Title: Protein content of human A549 cells 18 hours after influenza A (H1N1 PR8) infection [1-196 of 9046]

A549 human lung adenocarcinoma cells were infected with the laboratory influenza A strain A/Puerto Rico/8/1934 (H1N1) at a high multiplicity of infection, so that nearly every cell takes up virus. They were harvested 18 hours later, late in the replication cycle. Whole-cell lysates were measured by label-free data-independent acquisition mass spectrometry, searching both human and influenza protein sequences.

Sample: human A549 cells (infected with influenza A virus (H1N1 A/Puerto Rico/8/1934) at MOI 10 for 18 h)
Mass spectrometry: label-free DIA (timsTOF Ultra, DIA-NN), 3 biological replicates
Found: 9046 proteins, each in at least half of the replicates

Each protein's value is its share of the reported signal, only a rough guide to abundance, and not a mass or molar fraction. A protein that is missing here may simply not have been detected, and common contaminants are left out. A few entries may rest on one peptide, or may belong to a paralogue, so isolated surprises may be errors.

{"rank": 1, "gene": "RAN", "protein": "GTP-binding nuclear protein Ran", "matched_species": "Homo sapiens", "amount (ppm)": 8800}
{"rank": 2, "gene": "KRT8", "protein": "Keratin, type II cytoskeletal 8", "matched_species": "Homo sapiens", "amount (ppm)": 6600}
{"rank": 3, "gene": "G6PD", "protein": "Glucose-6-phosphate 1-dehydrogenase", "matched_species": "Homo sapiens", "amount (ppm)": 6500}
{"rank": 4, "gene": "RPS27A", "protein": "Ubiquitin-ribosomal protein eS31 fusion protein", "matched_species": "Homo sapiens", "amount (ppm)": 5700}
{"rank": 5, "gene": "VIM", "protein": "Vimentin", "matched_species": "Homo sapiens", "amount (ppm)": 5100}
{"rank": 6, "gene": "NS", "protein": "Non-structural protein 1", "matched_species": "Influenza A virus", "amount (ppm)": 4700}
{"rank": 7, "gene": "PKM", "protein": "Pyruvate kinase PKM", "matched_species": "Homo sapiens", "amount (ppm)": 4600}
{"rank": 8, "gene": "KRT18", "protein": "Keratin, type I cytoskeletal 18", "matched_species": "Homo sapiens", "amount (ppm)": 4500}
{"rank": 9, "gene": "S100A6", "protein": "Protein S100-A6", "matched_species": "Homo sapiens", "amount (ppm)": 4500}
{"rank": 10, "gene": "ALDH1A1", "protein": "Aldehyde dehydrogenase 1A1", "matched_species": "Homo sapiens", "amount (ppm)": 4400}
{"rank": 11, "gene": "PFN1", "protein": "Profilin-1", "matched_species": "Homo sapiens", "amount (ppm)": 4300}
{"rank": 12, "gene": "NP", "protein": "Nucleoprotein", "matched_species": "Influenza A virus", "amount (ppm)": 4100}
{"rank": 13, "gene": "PRDX4", "protein": "Peroxiredoxin-4", "matched_species": "Homo sapiens", "amount (ppm)": 4000}
{"rank": 14, "gene": "LDHA", "protein": "L-lactate dehydrogenase A chain", "matched_species": "Homo sapiens", "amount (ppm)": 3900}
{"rank": 15, "gene": "ENO1", "protein": "Alpha-enolase", "matched_species": "Homo sapiens", "amount (ppm)": 3600}
{"rank": 16, "gene": "H4C1", "protein": "Histone H4", "matched_species": "Homo sapiens", "amount (ppm)": 3500}
{"rank": 17, "gene": "EEF1A1/EEF1A1P5", "protein": "Elongation factor 1-alpha 1", "matched_species": "Homo sapiens", "amount (ppm)": 3500}
{"rank": 18, "gene": "RPS3", "protein": "Small ribosomal subunit protein uS3", "matched_species": "Homo sapiens", "amount (ppm)": 3400}
{"rank": 19, "gene": "TUBA1C", "protein": "Tubulin alpha-1C chain", "matched_species": "Homo sapiens", "amount (ppm)": 3400}
{"rank": 20, "gene": "ANXA2", "protein": "Annexin A2", "matched_species": "Homo sapiens", "amount (ppm)": 3300}
{"rank": 21, "gene": "HA", "protein": "Hemagglutinin", "matched_species": "Influenza A virus", "amount (ppm)": 3200}
{"rank": 22, "gene": "M", "protein": "Matrix protein 1", "matched_species": "Influenza A virus", "amount (ppm)": 3200}
{"rank": 23, "gene": "RPS12", "protein": "Small ribosomal subunit protein eS12", "matched_species": "Homo sapiens", "amount (ppm)": 3100}
{"rank": 24, "gene": "HSPD1", "protein": "60 kDa heat shock protein, mitochondrial", "matched_species": "Homo sapiens", "amount (ppm)": 3000}
{"rank": 25, "gene": "PGK1", "protein": "Phosphoglycerate kinase 1", "matched_species": "Homo sapiens", "amount (ppm)": 3000}
{"rank": 26, "gene": "TXN", "protein": "Thioredoxin", "matched_species": "Homo sapiens", "amount (ppm)": 3000}
{"rank": 27, "gene": "TUBA4A", "protein": "Tubulin alpha-4A chain", "matched_species": "Homo sapiens", "amount (ppm)": 3000}
{"rank": 28, "gene": "TKT", "protein": "Transketolase", "matched_species": "Homo sapiens", "amount (ppm)": 2900}
{"rank": 29, "gene": "ACTG1", "protein": "Actin, cytoplasmic 2", "matched_species": "Homo sapiens", "amount (ppm)": 2800}
{"rank": 30, "gene": "RPL17", "protein": "Large ribosomal subunit protein uL22", "matched_species": "Homo sapiens", "amount (ppm)": 2800}
{"rank": 31, "gene": "PPIA", "protein": "Peptidyl-prolyl cis-trans isomerase A", "matched_species": "Homo sapiens", "amount (ppm)": 2800}
{"rank": 32, "gene": "AKR1B1", "protein": "Aldo-keto reductase family 1 member B1", "matched_species": "Homo sapiens", "amount (ppm)": 2800}
{"rank": 33, "gene": "HSP90AB1", "protein": "Heat shock protein HSP 90-beta", "matched_species": "Homo sapiens", "amount (ppm)": 2700}
{"rank": 34, "gene": "PRDX1", "protein": "Peroxiredoxin-1", "matched_species": "Homo sapiens", "amount (ppm)": 2700}
{"rank": 35, "gene": "HSPA8", "protein": "Heat shock cognate 71 kDa protein", "matched_species": "Homo sapiens", "amount (ppm)": 2700}
{"rank": 36, "gene": "PGD", "protein": "6-phosphogluconate dehydrogenase, decarboxylating", "matched_species": "Homo sapiens", "amount (ppm)": 2600}
{"rank": 37, "gene": "EEF2", "protein": "Elongation factor 2", "matched_species": "Homo sapiens", "amount (ppm)": 2600}
{"rank": 38, "gene": "HSPA5", "protein": "Endoplasmic reticulum chaperone BiP", "matched_species": "Homo sapiens", "amount (ppm)": 2500}
{"rank": 39, "gene": "RPS16", "protein": "Small ribosomal subunit protein uS9", "matched_species": "Homo sapiens", "amount (ppm)": 2400}
{"rank": 40, "gene": "S100A4", "protein": "Protein S100-A4", "matched_species": "Homo sapiens", "amount (ppm)": 2400}
{"rank": 41, "gene": "HSPE1", "protein": "10 kDa heat shock protein, mitochondrial", "matched_species": "Homo sapiens", "amount (ppm)": 2400}
{"rank": 42, "gene": "TUBB", "protein": "Tubulin beta chain", "matched_species": "Homo sapiens", "amount (ppm)": 2400}
{"rank": 43, "gene": "TPI1", "protein": "Triosephosphate isomerase", "matched_species": "Homo sapiens", "amount (ppm)": 2400}
{"rank": 44, "gene": "HSP90AA1", "protein": "Heat shock protein HSP 90-alpha", "matched_species": "Homo sapiens", "amount (ppm)": 2300}
{"rank": 45, "gene": "YWHAG", "protein": "14-3-3 protein gamma", "matched_species": "Homo sapiens", "amount (ppm)": 2300}
{"rank": 46, "gene": "NQO1", "protein": "NAD(P)H dehydrogenase [quinone] 1", "matched_species": "Homo sapiens", "amount (ppm)": 2300}
{"rank": 47, "gene": "AKR1B10", "protein": "Aldo-keto reductase family 1 member B10", "matched_species": "Homo sapiens", "amount (ppm)": 2300}
{"rank": 48, "gene": "RPL23A", "protein": "Large ribosomal subunit protein uL23", "matched_species": "Homo sapiens", "amount (ppm)": 2300}
{"rank": 49, "gene": "GPI", "protein": "Glucose-6-phosphate isomerase", "matched_species": "Homo sapiens", "amount (ppm)": 2300}
{"rank": 50, "gene": "PPIB", "protein": "Peptidyl-prolyl cis-trans isomerase B", "matched_species": "Homo sapiens", "amount (ppm)": 2300}
{"rank": 51, "gene": "LDHB", "protein": "L-lactate dehydrogenase B chain", "matched_species": "Homo sapiens", "amount (ppm)": 2300}
{"rank": 52, "gene": "MDH2", "protein": "Malate dehydrogenase, mitochondrial", "matched_species": "Homo sapiens", "amount (ppm)": 2200}
{"rank": 53, "gene": "TUBB4B", "protein": "Tubulin beta-4B chain", "matched_species": "Homo sapiens", "amount (ppm)": 2200}
{"rank": 54, "gene": "RPS14", "protein": "Small ribosomal subunit protein uS11", "matched_species": "Homo sapiens", "amount (ppm)": 2200}
{"rank": 55, "gene": "NPM1", "protein": "Nucleophosmin", "matched_species": "Homo sapiens", "amount (ppm)": 2100}
{"rank": 56, "gene": "ACTN4", "protein": "Alpha-actinin-4", "matched_species": "Homo sapiens", "amount (ppm)": 2100}
{"rank": 57, "gene": "AKR1C3", "protein": "Aldo-keto reductase family 1 member C3", "matched_species": "Homo sapiens", "amount (ppm)": 2100}
{"rank": 58, "gene": "YWHAE", "protein": "14-3-3 protein epsilon", "matched_species": "Homo sapiens", "amount (ppm)": 2100}
{"rank": 59, "gene": "ANXA1", "protein": "Annexin A1", "matched_species": "Homo sapiens", "amount (ppm)": 2100}
{"rank": 60, "gene": "ALDOA", "protein": "Fructose-bisphosphate aldolase A", "matched_species": "Homo sapiens", "amount (ppm)": 2100}
{"rank": 61, "gene": "GAPDH", "protein": "Glyceraldehyde-3-phosphate dehydrogenase", "matched_species": "Homo sapiens", "amount (ppm)": 2000}
{"rank": 62, "gene": "PRDX6", "protein": "Peroxiredoxin-6", "matched_species": "Homo sapiens", "amount (ppm)": 2000}
{"rank": 63, "gene": "P4HB", "protein": "Protein disulfide-isomerase", "matched_species": "Homo sapiens", "amount (ppm)": 2000}
{"rank": 64, "gene": "HNRNPA2B1", "protein": "Heterogeneous nuclear ribonucleoproteins A2/B1", "matched_species": "Homo sapiens", "amount (ppm)": 2000}
{"rank": 65, "gene": "CTSB", "protein": "Cathepsin B", "matched_species": "Homo sapiens", "amount (ppm)": 2000}
{"rank": 66, "gene": "FLNA", "protein": "Filamin-A", "matched_species": "Homo sapiens", "amount (ppm)": 1900}
{"rank": 67, "gene": "RPS9", "protein": "Small ribosomal subunit protein uS4", "matched_species": "Homo sapiens", "amount (ppm)": 1900}
{"rank": 68, "gene": "MYH9", "protein": "Myosin-9", "matched_species": "Homo sapiens", "amount (ppm)": 1900}
{"rank": 69, "gene": "ALDH3A1", "protein": "Aldehyde dehydrogenase, dimeric NADP-preferring", "matched_species": "Homo sapiens", "amount (ppm)": 1900}
{"rank": 70, "gene": "ERP29", "protein": "Endoplasmic reticulum resident protein 29", "matched_species": "Homo sapiens", "amount (ppm)": 1900}
{"rank": 71, "gene": "HNRNPU", "protein": "Heterogeneous nuclear ribonucleoprotein U", "matched_species": "Homo sapiens", "amount (ppm)": 1800}
{"rank": 72, "gene": "CLTC", "protein": "Clathrin heavy chain 1", "matched_species": "Homo sapiens", "amount (ppm)": 1800}
{"rank": 73, "gene": "H1-2", "protein": "Histone H1.2", "matched_species": "Homo sapiens", "amount (ppm)": 1800}
{"rank": 74, "gene": "CFL1", "protein": "Cofilin-1", "matched_species": "Homo sapiens", "amount (ppm)": 1800}
{"rank": 75, "gene": "UGDH", "protein": "UDP-glucose 6-dehydrogenase", "matched_species": "Homo sapiens", "amount (ppm)": 1800}
{"rank": 76, "gene": "AGR2", "protein": "Anterior gradient protein 2 homolog", "matched_species": "Homo sapiens", "amount (ppm)": 1800}
{"rank": 77, "gene": "VCP", "protein": "Transitional endoplasmic reticulum ATPase", "matched_species": "Homo sapiens", "amount (ppm)": 1800}
{"rank": 78, "gene": "H2AC20/H2AC18", "protein": "Histone H2A type 2-C", "matched_species": "Homo sapiens", "amount (ppm)": 1800}
{"rank": 79, "gene": "PDIA3", "protein": "Protein disulfide-isomerase A3", "matched_species": "Homo sapiens", "amount (ppm)": 1800}
{"rank": 80, "gene": "ATP5F1B", "protein": "ATP synthase F(1) complex subunit beta, mitochondrial", "matched_species": "Homo sapiens", "amount (ppm)": 1800}
{"rank": 81, "gene": "NME2P1", "protein": "Putative nucleoside diphosphate kinase", "matched_species": "Homo sapiens", "amount (ppm)": 1800}
{"rank": 82, "gene": "ARHGDIA", "protein": "Rho GDP-dissociation inhibitor 1", "matched_species": "Homo sapiens", "amount (ppm)": 1700}
{"rank": 83, "gene": "KRT7", "protein": "Keratin, type II cytoskeletal 7", "matched_species": "Homo sapiens", "amount (ppm)": 1700}
{"rank": 84, "gene": "H2BC5", "protein": "Histone H2B type 1-D", "matched_species": "Homo sapiens", "amount (ppm)": 1700}
{"rank": 85, "gene": "ATP5F1A", "protein": "ATP synthase F(1) complex subunit alpha, mitochondrial", "matched_species": "Homo sapiens", "amount (ppm)": 1700}
{"rank": 86, "gene": "PLEC", "protein": "Plectin", "matched_species": "Homo sapiens", "amount (ppm)": 1700}
{"rank": 87, "gene": "ANXA5", "protein": "Annexin A5", "matched_species": "Homo sapiens", "amount (ppm)": 1700}
{"rank": 88, "gene": "EIF5A", "protein": "Eukaryotic translation initiation factor 5A-1", "matched_species": "Homo sapiens", "amount (ppm)": 1700}
{"rank": 89, "gene": "STIP1", "protein": "Stress-induced-phosphoprotein 1", "matched_species": "Homo sapiens", "amount (ppm)": 1600}
{"rank": 90, "gene": "RPL13", "protein": "Large ribosomal subunit protein eL13", "matched_species": "Homo sapiens", "amount (ppm)": 1600}
{"rank": 91, "gene": "ARF5", "protein": "ADP-ribosylation factor 5", "matched_species": "Homo sapiens", "amount (ppm)": 1600}
{"rank": 92, "gene": "HSPA1A/HSPA1B", "protein": "Heat shock 70 kDa protein 1A", "matched_species": "Homo sapiens", "amount (ppm)": 1600}
{"rank": 93, "gene": "RPS19", "protein": "Small ribosomal subunit protein eS19", "matched_species": "Homo sapiens", "amount (ppm)": 1600}
{"rank": 94, "gene": "RPS8", "protein": "Small ribosomal subunit protein eS8", "matched_species": "Homo sapiens", "amount (ppm)": 1600}
{"rank": 95, "gene": "SET", "protein": "Protein SET", "matched_species": "Homo sapiens", "amount (ppm)": 1600}
{"rank": 96, "gene": "ARF4", "protein": "ADP-ribosylation factor 4", "matched_species": "Homo sapiens", "amount (ppm)": 1600}
{"rank": 97, "gene": "NCL", "protein": "Nucleolin", "matched_species": "Homo sapiens", "amount (ppm)": 1600}
{"rank": 98, "gene": "SLC25A5", "protein": "ADP/ATP translocase 2", "matched_species": "Homo sapiens", "amount (ppm)": 1600}
{"rank": 99, "gene": "EIF4A1", "protein": "Eukaryotic initiation factor 4A-I", "matched_species": "Homo sapiens", "amount (ppm)": 1500}
{"rank": 100, "gene": "DSTN", "protein": "Destrin", "matched_species": "Homo sapiens", "amount (ppm)": 1500}
{"rank": 101, "gene": "HNRNPH1", "protein": "Heterogeneous nuclear ribonucleoprotein H", "matched_species": "Homo sapiens", "amount (ppm)": 1500}
{"rank": 102, "gene": "NME1", "protein": "Nucleoside diphosphate kinase A", "matched_species": "Homo sapiens", "amount (ppm)": 1500}
{"rank": 103, "gene": "MDH1", "protein": "Malate dehydrogenase, cytoplasmic", "matched_species": "Homo sapiens", "amount (ppm)": 1500}
{"rank": 104, "gene": "RPS2", "protein": "Small ribosomal subunit protein uS5", "matched_species": "Homo sapiens", "amount (ppm)": 1500}
{"rank": 105, "gene": "AHNAK", "protein": "Neuroblast differentiation-associated protein AHNAK", "matched_species": "Homo sapiens", "amount (ppm)": 1500}
{"rank": 106, "gene": "YWHAZ", "protein": "14-3-3 protein zeta/delta", "matched_species": "Homo sapiens", "amount (ppm)": 1500}
{"rank": 107, "gene": "S100A11", "protein": "Protein S100-A11", "matched_species": "Homo sapiens", "amount (ppm)": 1500}
{"rank": 108, "gene": "RPS13", "protein": "Small ribosomal subunit protein uS15", "matched_species": "Homo sapiens", "amount (ppm)": 1500}
{"rank": 109, "gene": "H2BC26", "protein": "Histone H2B type 3-B", "matched_species": "Homo sapiens", "amount (ppm)": 1500}
{"rank": 110, "gene": "NUDC", "protein": "Nuclear migration protein nudC", "matched_species": "Homo sapiens", "amount (ppm)": 1500}
{"rank": 111, "gene": "SFN", "protein": "14-3-3 protein sigma", "matched_species": "Homo sapiens", "amount (ppm)": 1500}
{"rank": 112, "gene": "HNRNPK", "protein": "Heterogeneous nuclear ribonucleoprotein K", "matched_species": "Homo sapiens", "amount (ppm)": 1400}
{"rank": 113, "gene": "RPS20", "protein": "Small ribosomal subunit protein uS10", "matched_species": "Homo sapiens", "amount (ppm)": 1400}
{"rank": 114, "gene": "VDAC2", "protein": "Non-selective voltage-gated ion channel VDAC2", "matched_species": "Homo sapiens", "amount (ppm)": 1400}
{"rank": 115, "gene": "RPL10", "protein": "Large ribosomal subunit protein uL16", "matched_species": "Homo sapiens", "amount (ppm)": 1400}
{"rank": 116, "gene": "CYB5R4", "protein": "Cytochrome b5 reductase 4", "matched_species": "Homo sapiens", "amount (ppm)": 1400}
{"rank": 117, "gene": "CALR", "protein": "Calreticulin", "matched_species": "Homo sapiens", "amount (ppm)": 1400}
{"rank": 118, "gene": "HSP90B1", "protein": "Endoplasmin", "matched_species": "Homo sapiens", "amount (ppm)": 1400}
{"rank": 119, "gene": "PRDX5", "protein": "Peroxiredoxin-5, mitochondrial", "matched_species": "Homo sapiens", "amount (ppm)": 1400}
{"rank": 120, "gene": "RPS3A", "protein": "Small ribosomal subunit protein eS1", "matched_species": "Homo sapiens", "amount (ppm)": 1400}
{"rank": 121, "gene": "EEF1G", "protein": "Elongation factor 1-gamma", "matched_species": "Homo sapiens", "amount (ppm)": 1400}
{"rank": 122, "gene": "IDH1", "protein": "Isocitrate dehydrogenase [NADP] cytoplasmic", "matched_species": "Homo sapiens", "amount (ppm)": 1400}
{"rank": 123, "gene": "LGALS1", "protein": "Galectin-1", "matched_species": "Homo sapiens", "amount (ppm)": 1400}
{"rank": 124, "gene": "CANX", "protein": "Calnexin", "matched_species": "Homo sapiens", "amount (ppm)": 1400}
{"rank": 125, "gene": "HSPB1", "protein": "Heat shock protein beta-1", "matched_species": "Homo sapiens", "amount (ppm)": 1400}
{"rank": 126, "gene": "RPLP0", "protein": "Large ribosomal subunit protein uL10", "matched_species": "Homo sapiens", "amount (ppm)": 1400}
{"rank": 127, "gene": "ARF1", "protein": "ADP-ribosylation factor 1", "matched_species": "Homo sapiens", "amount (ppm)": 1400}
{"rank": 128, "gene": "RPL4", "protein": "Large ribosomal subunit protein uL4", "matched_species": "Homo sapiens", "amount (ppm)": 1400}
{"rank": 129, "gene": "RPS7", "protein": "Small ribosomal subunit protein eS7", "matched_species": "Homo sapiens", "amount (ppm)": 1400}
{"rank": 130, "gene": "RPS4X", "protein": "Small ribosomal subunit protein eS4, X isoform", "matched_species": "Homo sapiens", "amount (ppm)": 1400}
{"rank": 131, "gene": "NACA", "protein": "Nascent polypeptide-associated complex subunit alpha, muscle-specific form", "matched_species": "Homo sapiens", "amount (ppm)": 1400}
{"rank": 132, "gene": "KRT19", "protein": "Keratin, type I cytoskeletal 19", "matched_species": "Homo sapiens", "amount (ppm)": 1400}
{"rank": 133, "gene": "HINT1", "protein": "Adenosine 5'-monophosphoramidase HINT1", "matched_species": "Homo sapiens", "amount (ppm)": 1400}
{"rank": 134, "gene": "RPS21", "protein": "Small ribosomal subunit protein eS21", "matched_species": "Homo sapiens", "amount (ppm)": 1300}
{"rank": 135, "gene": "LMNA", "protein": "Prelamin-A/C", "matched_species": "Homo sapiens", "amount (ppm)": 1300}
{"rank": 136, "gene": "PARK7", "protein": "Parkinson disease protein 7", "matched_species": "Homo sapiens", "amount (ppm)": 1300}
{"rank": 137, "gene": "EZR", "protein": "Ezrin", "matched_species": "Homo sapiens", "amount (ppm)": 1300}
{"rank": 138, "gene": "ACTA2", "protein": "Actin, aortic smooth muscle", "matched_species": "Homo sapiens", "amount (ppm)": 1300}
{"rank": 139, "gene": "HNRNPA1", "protein": "Heterogeneous nuclear ribonucleoprotein A1", "matched_species": "Homo sapiens", "amount (ppm)": 1300}
{"rank": 140, "gene": "AHCY", "protein": "Adenosylhomocysteinase", "matched_species": "Homo sapiens", "amount (ppm)": 1300}
{"rank": 141, "gene": "CCT4", "protein": "T-complex protein 1 subunit delta", "matched_species": "Homo sapiens", "amount (ppm)": 1300}
{"rank": 142, "gene": "CALM1/CALM2/CALM3", "protein": "Calmodulin-1", "matched_species": "Homo sapiens", "amount (ppm)": 1300}
{"rank": 143, "gene": "TPM1", "protein": "Tropomyosin alpha-1 chain", "matched_species": "Homo sapiens", "amount (ppm)": 1300}
{"rank": 144, "gene": "RPS15A", "protein": "Small ribosomal subunit protein uS8", "matched_species": "Homo sapiens", "amount (ppm)": 1200}
{"rank": 145, "gene": "H1-5", "protein": "Histone H1.5", "matched_species": "Homo sapiens", "amount (ppm)": 1200}
{"rank": 146, "gene": "RPL7", "protein": "Large ribosomal subunit protein uL30", "matched_species": "Homo sapiens", "amount (ppm)": 1200}
{"rank": 147, "gene": "RPL19", "protein": "Large ribosomal subunit protein eL19", "matched_species": "Homo sapiens", "amount (ppm)": 1200}
{"rank": 148, "gene": "TUBB4A", "protein": "Tubulin beta-4A chain", "matched_species": "Homo sapiens", "amount (ppm)": 1200}
{"rank": 149, "gene": "HSPA9", "protein": "Stress-70 protein, mitochondrial", "matched_species": "Homo sapiens", "amount (ppm)": 1200}
{"rank": 150, "gene": "REEP5", "protein": "Receptor expression-enhancing protein 5", "matched_species": "Homo sapiens", "amount (ppm)": 1200}
{"rank": 151, "gene": "CCT8", "protein": "T-complex protein 1 subunit theta", "matched_species": "Homo sapiens", "amount (ppm)": 1200}
{"rank": 152, "gene": "RPL34", "protein": "Large ribosomal subunit protein eL34", "matched_species": "Homo sapiens", "amount (ppm)": 1200}
{"rank": 153, "gene": "RPS6", "protein": "Small ribosomal subunit protein eS6", "matched_species": "Homo sapiens", "amount (ppm)": 1200}
{"rank": 154, "gene": "TXNRD1", "protein": "Thioredoxin reductase 1, cytoplasmic", "matched_species": "Homo sapiens", "amount (ppm)": 1200}
{"rank": 155, "gene": "RPL6", "protein": "Large ribosomal subunit protein eL6", "matched_species": "Homo sapiens", "amount (ppm)": 1200}
{"rank": 156, "gene": "COX4I1", "protein": "Cytochrome c oxidase subunit 4 isoform 1, mitochondrial", "matched_species": "Homo sapiens", "amount (ppm)": 1200}
{"rank": 157, "gene": "MT-CO2", "protein": "Cytochrome c oxidase subunit 2", "matched_species": "Homo sapiens", "amount (ppm)": 1100}
{"rank": 158, "gene": "SLC3A2", "protein": "Amino acid transporter heavy chain SLC3A2", "matched_species": "Homo sapiens", "amount (ppm)": 1100}
{"rank": 159, "gene": "RPL10A", "protein": "Large ribosomal subunit protein uL1", "matched_species": "Homo sapiens", "amount (ppm)": 1100}
{"rank": 160, "gene": "GSTP1", "protein": "Glutathione S-transferase P", "matched_species": "Homo sapiens", "amount (ppm)": 1100}
{"rank": 161, "gene": "COX5A", "protein": "Cytochrome c oxidase subunit 5A, mitochondrial", "matched_species": "Homo sapiens", "amount (ppm)": 1100}
{"rank": 162, "gene": "RPL18", "protein": "Large ribosomal subunit protein eL18", "matched_species": "Homo sapiens", "amount (ppm)": 1100}
{"rank": 163, "gene": "RPL31", "protein": "Large ribosomal subunit protein eL31", "matched_species": "Homo sapiens", "amount (ppm)": 1100}
{"rank": 164, "gene": "RPLP2", "protein": "Large ribosomal subunit protein P2", "matched_species": "Homo sapiens", "amount (ppm)": 1100}
{"rank": 165, "gene": "TALDO1", "protein": "Transaldolase", "matched_species": "Homo sapiens", "amount (ppm)": 1100}
{"rank": 166, "gene": "SFPQ", "protein": "Splicing factor, proline- and glutamine-rich", "matched_species": "Homo sapiens", "amount (ppm)": 1100}
{"rank": 167, "gene": "MSN", "protein": "Moesin", "matched_species": "Homo sapiens", "amount (ppm)": 1100}
{"rank": 168, "gene": "YWHAB", "protein": "14-3-3 protein beta/alpha", "matched_species": "Homo sapiens", "amount (ppm)": 1100}
{"rank": 169, "gene": "PGAM1", "protein": "Phosphoglycerate mutase 1", "matched_species": "Homo sapiens", "amount (ppm)": 1100}
{"rank": 170, "gene": "TGM2", "protein": "Protein-glutamine gamma-glutamyltransferase 2", "matched_species": "Homo sapiens", "amount (ppm)": 1000}
{"rank": 171, "gene": "ANXA4", "protein": "Annexin A4", "matched_species": "Homo sapiens", "amount (ppm)": 1000}
{"rank": 172, "gene": "EIF1AX", "protein": "Eukaryotic translation initiation factor 1A, X-chromosomal", "matched_species": "Homo sapiens", "amount (ppm)": 1000}
{"rank": 173, "gene": "PDIA6", "protein": "Protein disulfide-isomerase A6", "matched_species": "Homo sapiens", "amount (ppm)": 1000}
{"rank": 174, "gene": "RPS11", "protein": "Small ribosomal subunit protein uS17", "matched_species": "Homo sapiens", "amount (ppm)": 1000}
{"rank": 175, "gene": "RPL27A", "protein": "Large ribosomal subunit protein uL15", "matched_species": "Homo sapiens", "amount (ppm)": 1000}
{"rank": 176, "gene": "RPL8", "protein": "Large ribosomal subunit protein uL2", "matched_species": "Homo sapiens", "amount (ppm)": 1000}
{"rank": 177, "gene": "UBA1", "protein": "Ubiquitin-like modifier-activating enzyme 1", "matched_species": "Homo sapiens", "amount (ppm)": 1000}
{"rank": 178, "gene": "PHB1", "protein": "Prohibitin 1", "matched_species": "Homo sapiens", "amount (ppm)": 1000}
{"rank": 179, "gene": "PHB2", "protein": "Prohibitin-2", "matched_species": "Homo sapiens", "amount (ppm)": 1000}
{"rank": 180, "gene": "PFKP", "protein": "ATP-dependent 6-phosphofructokinase, platelet type", "matched_species": "Homo sapiens", "amount (ppm)": 1000}
{"rank": 181, "gene": "RRBP1", "protein": "Ribosome-binding protein 1", "matched_species": "Homo sapiens", "amount (ppm)": 980}
{"rank": 182, "gene": "RPL15", "protein": "Large ribosomal subunit protein eL15", "matched_species": "Homo sapiens", "amount (ppm)": 980}
{"rank": 183, "gene": "MYL12B", "protein": "Myosin regulatory light chain 12B", "matched_species": "Homo sapiens", "amount (ppm)": 970}
{"rank": 184, "gene": "XRCC6", "protein": "X-ray repair cross-complementing protein 6", "matched_species": "Homo sapiens", "amount (ppm)": 970}
{"rank": 185, "gene": "RPSA", "protein": "Small ribosomal subunit protein uS2", "matched_species": "Homo sapiens", "amount (ppm)": 970}
{"rank": 186, "gene": "NONO", "protein": "Non-POU domain-containing octamer-binding protein", "matched_species": "Homo sapiens", "amount (ppm)": 960}
{"rank": 187, "gene": "RPL11", "protein": "Large ribosomal subunit protein uL5", "matched_species": "Homo sapiens", "amount (ppm)": 950}
{"rank": 188, "gene": "HNRNPA3", "protein": "Heterogeneous nuclear ribonucleoprotein A3", "matched_species": "Homo sapiens", "amount (ppm)": 950}
{"rank": 189, "gene": "FUS", "protein": "RNA-binding protein FUS", "matched_species": "Homo sapiens", "amount (ppm)": 950}
{"rank": 190, "gene": "DPYSL2", "protein": "Dihydropyrimidinase-related protein 2", "matched_species": "Homo sapiens", "amount (ppm)": 950}
{"rank": 191, "gene": "RACK1", "protein": "Small ribosomal subunit protein RACK1", "matched_species": "Homo sapiens", "amount (ppm)": 950}
{"rank": 192, "gene": "SYNCRIP", "protein": "Heterogeneous nuclear ribonucleoprotein Q", "matched_species": "Homo sapiens", "amount (ppm)": 940}
{"rank": 193, "gene": "PDIA4", "protein": "Protein disulfide-isomerase A4", "matched_species": "Homo sapiens", "amount (ppm)": 940}
{"rank": 194, "gene": "TAGLN2", "protein": "Transgelin-2", "matched_species": "Homo sapiens", "amount (ppm)": 940}
{"rank": 195, "gene": "VDAC1", "protein": "Non-selective voltage-gated ion channel VDAC1", "matched_species": "Homo sapiens", "amount (ppm)": 930}
{"rank": 196, "gene": "TMED2", "protein": "Transmembrane emp24 domain-containing protein 2", "matched_species": "Homo sapiens", "amount (ppm)": 930}

Influenza proteins are among the most abundant in the infected cells: non-structural protein 1 (NS1), nucleoprotein (NP), hemagglutinin (HA) and matrix protein 1 (M1) all sit near the top alongside host keratins, glycolytic enzymes and ribosomal proteins. This reflects the massive viral protein synthesis late in infection at high multiplicity. The endoplasmic reticulum chaperone BiP (HSPA5) also ranks highly, consistent with the load of viral glycoproteins passing through the secretory pathway.